Title: CENP-A-V5 pull-down versus untagged cells in the diplonemid Paradiplonema papillatum

CENP-A (cenH3) is a histone H3 variant that marks centromeres and seeds kinetochore assembly in most eukaryotes. Diplonemids such as Paradiplonema papillatum appear to lack most known kinetochore proteins but carry a putative CENP-A. Here the candidate was tagged with V5 at its C-terminus and pulled down from cell lysates with anti-V5 beads, and untagged wild-type cells were processed the same way to define background binding.

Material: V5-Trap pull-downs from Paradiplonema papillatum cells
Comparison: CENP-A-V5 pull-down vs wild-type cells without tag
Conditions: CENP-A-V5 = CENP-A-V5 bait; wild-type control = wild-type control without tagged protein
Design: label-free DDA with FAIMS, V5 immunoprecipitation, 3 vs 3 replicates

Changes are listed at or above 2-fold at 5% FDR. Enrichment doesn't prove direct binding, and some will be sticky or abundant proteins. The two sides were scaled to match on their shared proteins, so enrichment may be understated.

Of 3369 proteins tested, 3 were enriched.

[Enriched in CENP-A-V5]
DIPPA_32769.mRNA.1 (Histone H3.2): 520×
DIPPA_01071.mRNA.1 (hypothetical protein): 8.5×
DIPPA_34374.mRNA.1 (Histone H2B): 8×

The most enriched protein is the tagged bait itself, the putative CENP-A, which is annotated generically as histone H3.2. Histone H2B is also strongly enriched, and histones as a group are raised about eightfold, which fits the capture of CENP-A-containing nucleosomes. The other enriched protein is an uncharacterized hypothetical protein, so it is a candidate CENP-A partner that still needs to be confirmed.